**PC O-16:1_16:0**

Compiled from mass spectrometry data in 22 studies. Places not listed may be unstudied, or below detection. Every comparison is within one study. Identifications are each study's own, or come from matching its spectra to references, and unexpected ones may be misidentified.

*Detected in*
MIA PaCa-2 cells (Homo sapiens): 3 studies
PANC-1 cells (Homo sapiens): 2 studies
skeletal muscle (Danio rerio): 1 study
HEK293 cells (Homo sapiens): 1 study
tongue (Homo sapiens): 1 study
bone (Homo sapiens): 1 study
superior frontal grey matter (Homo sapiens): 1 study
superior frontal white matter (Homo sapiens): 1 study
superior parietal grey matter (Homo sapiens): 1 study
superior parietal white matter (Homo sapiens): 1 study
A549 cells (Homo sapiens): 1 study
A549 cells (Homo sapiens with Rickettsia parkeri): 1 study
HCT116 spheroids (Homo sapiens): 1 study
HT-29 spheroids (Homo sapiens): 1 study
RCC4 cells (Homo sapiens): 1 study
dorsolateral prefrontal cortex (Homo sapiens): 1 study
adipocyte spheroids (Homo sapiens): 1 study
C2C12 cells (Mus musculus): 1 study
eye (Mus musculus): 1 study
kidney (Mus musculus): 1 study
lung airways (Mus musculus): 1 study
adipose tissue (Mus musculus): 1 study
liver (Mus musculus): 1 study
brain (Mus musculus): 1 study
cultured cells (Mycoplasma mycoides): 1 study
blood serum (Rattus norvegicus): 1 study
gastrocnemius muscle (Rattus norvegicus): 1 study
heart (Rattus norvegicus): 1 study
kidney (Rattus norvegicus): 1 study
optic chiasm (Xenopus laevis): 1 study
optic tectum (Xenopus laevis): 1 study

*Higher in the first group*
pansteatitis vs healthy, in males — adipose tissue of wild-caught male Mozambique tilapia from Loskop Dam — 2.7× (n=9)

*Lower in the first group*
skeletonised bone after 219-872 days outdoors vs fresh bone before placement — anterior midshaft tibial cortical bone of human female body donors — 16× (n=4)
cerulenin (IC50, 48 h) vs control — human HCT 116 colorectal cancer spheroids — 1.5× (n=5)
house dust mite sensitization vs saline, filtered air — microdissected lung airways of adult female BALB/c mice — 2.3× (n=8)
3 days after induction of differentiation vs preadipocytes — primary human subcutaneous white preadipocytes expanded in culture and differentiated into adipocytes — 3.7× (n=3)